# Pro-Glu-Glu-Lys

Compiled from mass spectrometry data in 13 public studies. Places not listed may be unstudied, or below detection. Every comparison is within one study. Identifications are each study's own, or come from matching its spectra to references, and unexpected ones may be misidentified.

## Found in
* infected red blood cells (Plasmodium falciparum with Homo sapiens): 12 studies
* infected red blood cells (Plasmodium falciparum): 1 study

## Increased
* MMV030084 (10x IC50, 2.5 h) vs untreated — MACS-purified trophozoite-stage Plasmodium falciparum 3D7-infected human red blood cells — 1.6-fold (n=3)

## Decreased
* indolmycin vs untreated, 68 h after drug administration (second cycle, 24 hpi) — P. falciparum 3D7-infected human erythrocyte cultures — 1.6-fold (n=3)
* indolmycin vs untreated, 78 h after drug administration (second cycle, 34 hpi) — P. falciparum 3D7-infected human erythrocyte cultures — 3.5-fold (n=3)
* indolmycin vs untreated, 88 h after drug administration (second cycle, 44 hpi) — P. falciparum 3D7-infected human erythrocyte cultures — 2.2-fold (n=3)
* MMV019721 (10x IC50, 2.5 h) vs untreated — magnetically enriched Plasmodium falciparum 3D7-infected human red blood cells in culture — 1.7-fold (n=6)
* MLN0128 (10x IC50, 2.5 h) vs untreated — MACS-purified trophozoite-stage Plasmodium falciparum 3D7-infected human red blood cells — 4.5-fold (n=3)
* halofuginone (10x IC50, 2.5 h) vs no drug — purified 3D7 Plasmodium falciparum-infected human red blood cells — 2.5-fold (n=3)
* MMV1081413 (10x IC50, 2.5 h) vs no drug — purified 3D7 Plasmodium falciparum-infected human red blood cells — 2.2-fold (n=3)
* MMV1578884 (10x IC50, 2.5 h) vs no drug — purified 3D7 Plasmodium falciparum-infected human red blood cells — 2.6-fold (n=3)
* TCMDC-124553 (10x IC50, 2.5 h) vs no drug — purified 3D7 Plasmodium falciparum-infected human red blood cells — 2.2-fold (n=3)
* ZY19489 (10x IC50, 2.5 h) vs no drug — MACS-purified trophozoite-stage Plasmodium falciparum 3D7 infected red blood cells — 2.3-fold (n=3)
* ZY19489 (10x IC50, 2.5 h) vs no drug — MACS-purified trophozoite-stage Plasmodium falciparum Dd2 infected red blood cells — 4.9-fold (n=3)
* tadalafil analogue compound 19 (10x IC50, 2.5 h) vs DMSO — magnet-purified Plasmodium falciparum 3D7-infected human red blood cells — 16-fold (n=3, technical repeats)
* tadalafil analogue compound 33 (10x IC50, 2.5 h) vs DMSO — magnet-purified Plasmodium falciparum 3D7-infected human red blood cells — 3.2-fold (n=3, technical repeats)
* tadalafil analogue compound 35 (10x IC50, 2.5 h) vs DMSO — magnet-purified Plasmodium falciparum 3D7-infected human red blood cells — 12-fold (n=3, technical repeats)
* tadalafil analogue compound 4 (10x IC50, 2.5 h) vs DMSO — magnet-purified Plasmodium falciparum 3D7-infected human red blood cells — 6.5-fold (n=3, technical repeats)
* 8TTE vs DMSO control — MACS-purified Plasmodium falciparum 3D7 infected human red blood cells at about 24 h post-invasion — 4.4-fold (n=9)
* artemisinin vs DMSO control — MACS-purified Plasmodium falciparum 3D7 infected human red blood cells at about 24 h post-invasion — 3.3-fold (n=9)